== Caenorhabditis elegans Uncharacterized protein (tag-296) ==

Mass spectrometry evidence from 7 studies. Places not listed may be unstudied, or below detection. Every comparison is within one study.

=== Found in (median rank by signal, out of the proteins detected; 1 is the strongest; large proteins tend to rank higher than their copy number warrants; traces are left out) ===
  whole animal; rank 2800 of 6000 (1 study)
  young adult; rank 3000 of 5400 (1 study)
  whole body; rank 3400 of 5200 (2 studies, 3300 to 3400)
  whole organism; rank 3500 of 5200 (2 studies, 3400 to 3600)

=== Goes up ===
  200 µg/mL silica nanoparticles vs water mock control — whole 4-day-old adult Caenorhabditis elegans EG1285 unc-47p::GFP GABAergic reporter worms — 2.2× (n=6)